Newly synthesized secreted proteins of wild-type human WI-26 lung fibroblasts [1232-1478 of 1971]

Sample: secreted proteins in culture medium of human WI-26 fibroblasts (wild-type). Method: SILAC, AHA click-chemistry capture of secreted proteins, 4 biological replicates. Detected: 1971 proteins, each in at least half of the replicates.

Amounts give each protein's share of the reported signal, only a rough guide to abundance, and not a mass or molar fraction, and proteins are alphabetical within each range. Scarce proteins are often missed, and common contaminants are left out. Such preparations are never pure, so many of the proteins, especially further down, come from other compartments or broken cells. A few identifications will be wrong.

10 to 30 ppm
gene name	description	known location
AAR2	Protein AAR2 homolog	
ACP1	Low molecular weight phosphotyrosine protein phosphatase	cytoplasm
ADK	Adenosine kinase	nucleus and cytoplasm
AFDN	Afadin	cell junction and adherens junction
AGFG1	Arf-GAP domain and FG repeat-containing protein 1	nucleus and cytoplasmic vesicle
AIDA	Axin interactor, dorsalization-associated protein	
ALDH9A1	4-trimethylaminobutyraldehyde dehydrogenase	cytoplasm and cytosol
ANGPTL2	Angiopoietin-related protein 2	secreted
ANXA6	Annexin A6	cytoplasm and melanosome
AP1G1	AP-1 complex subunit gamma-1	Golgi and cytoplasmic vesicle
AP2A2	AP-2 complex subunit alpha-2	cell membrane and membrane
ARIH1	E3 ubiquitin-protein ligase ARIH1	cytoplasm and nucleus
ARL1	ADP-ribosylation factor-like protein 1	Golgi and membrane
ARSA	Arylsulfatase A	endoplasmic reticulum and lysosome
ASCC1	Activating signal cointegrator 1 complex subunit 1	nucleus
ATF6B	Cyclic AMP-dependent transcription factor ATF-6 beta	endoplasmic reticulum and nucleus
ATP1B3	Sodium/potassium-transporting ATPase subunit beta-3	apical cell membrane and basolateral cell membrane
ATXN10	Ataxin-10	cytoplasm and perinuclear region
B3GNT2	N-acetyllactosaminide beta-1,3-N-acetylglucosaminyltransferase 2	Golgi
BAG6	Large proline-rich protein BAG6	cytoplasm and cytosol
BCAR1	Breast cancer anti-estrogen resistance protein 1	cell junction and focal adhesion
BCCIP	BRCA2 and CDKN1A-interacting protein	nucleus and cytoplasm
BGN	Biglycan	secreted and extracellular space
BTF3L4	Transcription factor BTF3 homolog 4	
BUD31	Protein BUD31 homolog	nucleus
CA9	Carbonic anhydrase 9	nucleus and nucleolus
CALCOCO1	Calcium-binding and coiled-coil domain-containing protein 1	cytoplasm and nucleus
CAPN1	Calpain-1 catalytic subunit	cytoplasm and cell membrane
CBL	E3 ubiquitin-protein ligase CBL	cytoplasm and cell membrane
CCN3	CCN family member 3	secreted and cytoplasm
CCNA2	Cyclin-A2	nucleus and cytoplasm
CDC42EP4	Cdc42 effector protein 4	endomembrane system and cytoplasm
CEMIP	Cell migration-inducing and hyaluronan-binding protein	nucleus and cytoplasm
CFAP20	Cilia- and flagella-associated protein 20	nucleus and cytoplasm
CGGBP1	CGG triplet repeat-binding protein 1	nucleus
CGREF1	Cell growth regulator with EF hand domain protein 1	secreted
CHAF1B	Chromatin assembly factor 1 subunit B	nucleus and cytoplasm
CHMP2A	Charged multivesicular body protein 2a	late endosome membrane and nucleus
CHMP2B	Charged multivesicular body protein 2b	cytoplasm and cytosol
CKAP2	Cytoskeleton-associated protein 2	cytoplasm and cytoskeleton
CMPK1	UMP-CMP kinase	nucleus and cytoplasm
COL18A1	Collagen alpha-1(XVIII) chain	secreted and extracellular space
COPB1	Coatomer subunit beta	cytoplasm and Golgi
COPG1	Coatomer subunit gamma-1	cytoplasm and Golgi
COPS6	COP9 signalosome complex subunit 6	nucleus and cytoplasm
COPZ1	Coatomer subunit zeta-1	cytoplasm and Golgi
CPED1	Cadherin-like and PC-esterase domain-containing protein 1	
CPNE3	Copine-3	nucleus and cytoplasm
CPZ	Carboxypeptidase Z	secreted and extracellular space
CREBBP	CREB-binding protein	cytoplasm and nucleus
CSTF2	Cleavage stimulation factor subunit 2	nucleus
CUL1	Cullin-1	
DDX24	ATP-dependent RNA helicase DDX24	cytoplasm and nucleus
DDX5	Probable ATP-dependent RNA helicase DDX5	nucleus and nucleolus
DHPS	Deoxyhypusine synthase	
DHX15	ATP-dependent RNA helicase DHX15	nucleus and nucleolus
DIDO1	Death-inducer obliterator 1	cytoplasm and nucleus
DLST	Dihydrolipoyllysine-residue succinyltransferase component of 2-oxoglutarate dehydrogenase complex, mitochondrial	mitochondrion and nucleus
DNAJC7	DnaJ homolog subfamily C member 7	cytoplasm and nucleus
DNPEP	Aspartyl aminopeptidase	cytoplasm
DRG1	Developmentally-regulated GTP-binding protein 1	nucleus and cytoplasm
DYNC1LI2	Cytoplasmic dynein 1 light intermediate chain 2	cytoplasm and cytoskeleton
ECE1	Endothelin-converting enzyme 1	cell membrane
EHD1	EH domain-containing protein 1	recycling endosome membrane and early endosome membrane
EIF2A	Eukaryotic translation initiation factor 2A	
ENAH	Protein enabled homolog	cytoplasm and cytoskeleton
ENY2	Transcription and mRNA export factor ENY2	nucleus and nucleoplasm
ERLEC1	Endoplasmic reticulum lectin 1	endoplasmic reticulum
EXOSC2	Exosome complex component RRP4	cytoplasm and nucleus
EXOSC9	Exosome complex component RRP45	cytoplasm and nucleus
FAHD1	Oxaloacetate tautomerase FAHD1, mitochondrial	mitochondrion and cytoplasm
FAM114A1	Protein NOXP20	cytoplasm
FAM114A2	Protein FAM114A2	
FARSB	Phenylalanine--tRNA ligase beta subunit	cytoplasm
FEN1	Flap endonuclease 1	nucleus and nucleolus
FLYWCH2	FLYWCH family member 2	
FTO	Alpha-ketoglutarate-dependent dioxygenase FTO	nucleus and cytoplasm
FUBP3	Far upstream element-binding protein 3	nucleus
GALNS	N-acetylgalactosamine-6-sulfatase	lysosome
GATAD2B	Transcriptional repressor p66-beta	nucleus and chromosome
GBE1	1,4-alpha-glucan-branching enzyme	
GLRX5	Glutaredoxin-related protein 5, mitochondrial	mitochondrion
GMPPB	Mannose-1-phosphate guanylyltransferase catalytic subunit beta	cytoplasm
GOLGA3	Golgin subfamily A member 3	cytoplasm and Golgi
GOSR1	Golgi SNAP receptor complex member 1	Golgi
GPS1	COP9 signalosome complex subunit 1	cytoplasm and nucleus
GRHPR	Glyoxylate reductase/hydroxypyruvate reductase	
GSN	Gelsolin	cytoplasm and cytoskeleton
GSTT2B/GSTT2	Glutathione S-transferase theta-2B	cytoplasm and cytosol
H2AJ	Histone H2A.J	nucleus and chromosome
HIBCH	3-hydroxyisobutyryl-CoA hydrolase, mitochondrial	mitochondrion
HIF1AN	Hypoxia-inducible factor 1-alpha inhibitor	nucleus and cytoplasm
HIKESHI	Protein Hikeshi	cytoplasm and cytosol
HMBS	Porphobilinogen deaminase	cytoplasm and cytosol
HNRNPL	Heterogeneous nuclear ribonucleoprotein L	nucleus and nucleoplasm
IARS1	Isoleucine--tRNA ligase, cytoplasmic	cytoplasm and cytosol
IKBKG	NF-kappa-B essential modulator	cytoplasm and nucleus
INPP1	Inositol polyphosphate 1-phosphatase	
IRF2BP2	Interferon regulatory factor 2-binding protein 2	cytoplasm and nucleus
ISOC1	Isochorismatase domain-containing protein 1	
KARS1	Lysine--tRNA ligase	cytoplasm and cytosol
LIG1	DNA ligase 1	nucleus
LMO7	LIM domain only protein 7	
LONP1	Lon protease homolog, mitochondrial	mitochondrion
LRRC57	Leucine-rich repeat-containing protein 57	membrane
LTBP4	Latent-transforming growth factor beta-binding protein 4	secreted and extracellular space
LXN	Latexin	cytoplasm
LYPLA1	Acyl-protein thioesterase 1	cytoplasm and cell membrane
MAN2A1	Alpha-mannosidase 2	Golgi
MANF	Mesencephalic astrocyte-derived neurotrophic factor	secreted and endoplasmic reticulum
MAP3K20	Mitogen-activated protein kinase kinase kinase 20	cytoplasm and nucleus
MAP7D1	MAP7 domain-containing protein 1	cytoplasm and cytoskeleton
MAPK14	Mitogen-activated protein kinase 14	cytoplasm and nucleus
MB21D2	Nucleotidyltransferase MB21D2	
MCFD2	Multiple coagulation factor deficiency protein 2	endoplasmic reticulum and Golgi
MCM2	DNA replication licensing factor MCM2	nucleus and chromosome
MCTS1	Malignant T-cell-amplified sequence 1	cytoplasm
MFAP1	Microfibrillar-associated protein 1	nucleus
MGAT2	Alpha-1,6-mannosyl-glycoprotein 2-beta-N-acetylglucosaminyltransferase	Golgi
MPRIP	Myosin phosphatase Rho-interacting protein	cytoplasm and cytoskeleton
NCK1	SH2/SH3 adapter protein NCK1	cytoplasm and endoplasmic reticulum
NDUFAB1	Acyl carrier protein, mitochondrial	mitochondrion
NECAP2	Adaptin ear-binding coat-associated protein 2	cytoplasmic vesicle and clathrin-coated vesicle membrane
NEGR1	Neuronal growth regulator 1	cell membrane
NEXN	Nexilin	cytoplasm and cytoskeleton
NF2	Merlin	cell projection and filopodium membrane
NIT1	Deaminated glutathione amidase	mitochondrion and cytoplasm
NIT2	Omega-amidase NIT2	cytoplasm
NSFL1C	NSFL1 cofactor p47	nucleus and Golgi
NSRP1	Nuclear speckle splicing regulatory protein 1	nucleus
NT5DC1	5'-nucleotidase domain-containing protein 1	
NUSAP1	Nucleolar and spindle-associated protein 1	cytoplasm and nucleus
OGFOD1	Prolyl 3-hydroxylase OGFOD1	cytoplasm and nucleus
P4HA2	Prolyl 4-hydroxylase subunit alpha-2	endoplasmic reticulum
PAFAH1B3	Platelet-activating factor acetylhydrolase IB subunit alpha1	cytoplasm
PAIP2	Polyadenylate-binding protein-interacting protein 2	cytoplasm
PCM1	Pericentriolar material 1 protein	cytoplasm and cytoskeleton
PDCD6	Programmed cell death protein 6	endoplasmic reticulum and cytoplasmic vesicle
PDGFRB	Platelet-derived growth factor receptor beta	cell membrane and cytoplasmic vesicle
PEA15	Astrocytic phosphoprotein PEA-15	cytoplasm
PEG10	Retrotransposon-derived protein PEG10	extracellular vesicle membrane and cytoplasm
PGRMC1	Membrane-associated progesterone receptor component 1	microsome membrane and smooth endoplasmic reticulum membrane
PHAX	Phosphorylated adapter RNA export protein	nucleus and nucleoplasm
PLAA	Phospholipase A-2-activating protein	nucleus and cytoplasm
PLPBP	Pyridoxal phosphate homeostasis protein	
PLRG1	Pleiotropic regulator 1	nucleus
PLS1	Plastin-1	cytoplasm and cell projection
PMM2	Phosphomannomutase 2	cytoplasm
PNPO	Pyridoxine-5'-phosphate oxidase	
PPCS	Phosphopantothenate--cysteine ligase	
PPIC	Peptidyl-prolyl cis-trans isomerase C	cytoplasm
PPP1R12A	Protein phosphatase 1 regulatory subunit 12A	cytoplasm and cytoskeleton
PPP4R2	Serine/threonine-protein phosphatase 4 regulatory subunit 2	cytoplasm and cytoskeleton
PPT1	Palmitoyl-protein thioesterase 1	lysosome and secreted
PRDX2	Peroxiredoxin-2	cytoplasm
PREPL	Prolyl endopeptidase-like	cytoplasm and cytosol
PRPF40A	Pre-mRNA-processing factor 40 homolog A	nucleus
PSG11	Pregnancy-specific beta-1-glycoprotein 11	secreted
PSIP1	PC4 and SFRS1-interacting protein	nucleus
PSMD1	26S proteasome non-ATPase regulatory subunit 1	
PSMD6	26S proteasome non-ATPase regulatory subunit 6	
PSMD7	26S proteasome non-ATPase regulatory subunit 7	
PSMD8	26S proteasome non-ATPase regulatory subunit 8	
PSMG2	Proteasome assembly chaperone 2	nucleus
PTRHD1	Putative peptidyl-tRNA hydrolase PTRHD1	
PYGL	Glycogen phosphorylase, liver form	cytoplasm and cytosol
QARS1	Glutamine--tRNA ligase	cytoplasm and cytosol
QDPR	Dihydropteridine reductase	
RALA	Ras-related protein Ral-A	cell membrane and cleavage furrow
RALB	Ras-related protein Ral-B	cell membrane and midbody
RARS1	Arginine--tRNA ligase, cytoplasmic	cytoplasm and cytosol
RBM3	RNA-binding protein 3	nucleus and cytoplasm
RCN2	Reticulocalbin-2	endoplasmic reticulum
RMDN3	Regulator of microtubule dynamics protein 3	mitochondrion and cytoplasm
RNF181	E3 ubiquitin-protein ligase RNF181	
RO60	RNA-binding protein RO60	cytoplasm
ROR1	Inactive tyrosine-protein kinase transmembrane receptor ROR1	membrane and cell projection
RP2	Protein XRP2	cell membrane and cell projection
RPA3	Replication protein A 14 kDa subunit	nucleus
RPL5	Large ribosomal subunit protein uL18	cytoplasm and nucleus
RPN1	Dolichyl-diphosphooligosaccharide--protein glycosyltransferase subunit 1	endoplasmic reticulum and melanosome
RPS28	Small ribosomal subunit protein eS28	cytoplasm and cytosol
RPS3	Small ribosomal subunit protein uS3	cytoplasm and nucleus
S100A9	Protein S100-A9	secreted and cytoplasm
SCYL2	SCY1-like protein 2	cytoplasmic vesicle and clathrin-coated vesicle
SDE2	Splicing regulator SDE2	nucleus and cytoplasm
SEC13	Protein SEC13 homolog	cytoplasmic vesicle and copii-coated vesicle membrane
SEC23A	Protein transport protein Sec23A	cytoplasmic vesicle and copii-coated vesicle membrane
SEC24D	Protein transport protein Sec24D	cytoplasmic vesicle and copii-coated vesicle membrane
SELENBP1	Methanethiol oxidase	nucleus and cytoplasm
SEPTIN10	Septin-10	cytoplasm and cytoskeleton
SEPTIN8	Septin-8	cytoplasm and cytoskeleton
SERPING1	Plasma protease C1 inhibitor	secreted
SGSH	N-sulphoglucosamine sulphohydrolase	lysosome
SH3GL1	Endophilin-A2	cytoplasm and early endosome membrane
SHMT2	Serine hydroxymethyltransferase, mitochondrial	mitochondrion and cytoplasm
SLAIN2	SLAIN motif-containing protein 2	cytoplasm and cytoskeleton
SLU7	Pre-mRNA-splicing factor SLU7	nucleus and cytoplasm
SMARCC2	SWI/SNF complex subunit SMARCC2	nucleus
SMC1A	Structural maintenance of chromosomes protein 1A	nucleus and chromosome
SMTN	Smoothelin	cytoplasm and cytoskeleton
SNRNP200	U5 small nuclear ribonucleoprotein 200 kDa helicase	nucleus
SNX1	Sorting nexin-1	endosome membrane and Golgi
SNX2	Sorting nexin-2	early endosome membrane and cell projection
SORT1	Sortilin	Golgi and endosome membrane
SPAG9	C-Jun-amino-terminal kinase-interacting protein 4	cytoplasm and perinuclear region
SRGAP1	SLIT-ROBO Rho GTPase-activating protein 1	
SRP54	Signal recognition particle subunit SRP54	nucleus and cytoplasm
SRPX2	Sushi repeat-containing protein SRPX2	secreted and cytoplasm
SS18	Protein SSXT	nucleus
SSBP1	Single-stranded DNA-binding protein, mitochondrial	mitochondrion
STAM2	Signal transducing adapter molecule 2	cytoplasm and early endosome membrane
STX8	Syntaxin-8	membrane
SUPT5H	Transcription elongation factor SPT5	nucleus
TGFB2	Transforming growth factor beta-2 proprotein	secreted and extracellular space
TIGAR	Fructose-2,6-bisphosphatase TIGAR	cytoplasm and nucleus
TIMM10	Mitochondrial import inner membrane translocase subunit Tim10	mitochondrion
TIPRL	TIP41-like protein	cytoplasm
TK1	Thymidine kinase, cytosolic	cytoplasm
TMED10	Transmembrane emp24 domain-containing protein 10	endoplasmic reticulum and Golgi
TMEM132A	Transmembrane protein 132A	Golgi and endoplasmic reticulum
TMPO	Lamina-associated polypeptide 2, isoform alpha	nucleus and chromosome
TMX3	Protein disulfide-isomerase TMX3	endoplasmic reticulum
TOP2A	DNA topoisomerase 2-alpha	cytoplasm and nucleus
TRIO	Triple functional domain protein	cytoplasm and cell projection
TTC9C	Tetratricopeptide repeat protein 9C	
TTN	Titin	cytoplasm and nucleus
TXNDC9	Thioredoxin domain-containing protein 9	cytoplasm and nucleus
UBE2R2	Ubiquitin-conjugating enzyme E2 R2	
UBE3A	Ubiquitin-protein ligase E3A	cytoplasm and nucleus
UBR7	Putative E3 ubiquitin-protein ligase UBR7	
UPF1	Regulator of nonsense transcripts 1	cytoplasm and p-body
VLDLR	Very low-density lipoprotein receptor	cell membrane and membrane
WBP11	WW domain-binding protein 11	nucleus and cytoplasm
WDHD1	WD repeat and HMG-box DNA-binding protein 1	nucleus and nucleoplasm
WDR12	Ribosome biogenesis protein WDR12	nucleus and nucleolus
WFS1	Wolframin	endoplasmic reticulum and cytoplasmic vesicle
WNK1	Serine/threonine-protein kinase WNK1	cytoplasm and nucleus
WNT5B	Protein Wnt-5b	secreted and extracellular space
YBX3	Y-box-binding protein 3	cytoplasm and nucleus
YLPM1	YLP motif-containing protein 1	nucleus
YME1L1	ATP-dependent zinc metalloprotease YME1L1	mitochondrion
ZC3H15	Zinc finger CCCH domain-containing protein 15	cytoplasm and nucleus
ZPR1	Zinc finger protein ZPR1	nucleus and nucleolus

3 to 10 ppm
gene	protein	known location
MCMBP	Mini-chromosome maintenance complex-binding protein	nucleus
MOB4	MOB-like protein phocein	cytoplasm and perinuclear region
THY1	Thy-1 membrane glycoprotein	cell membrane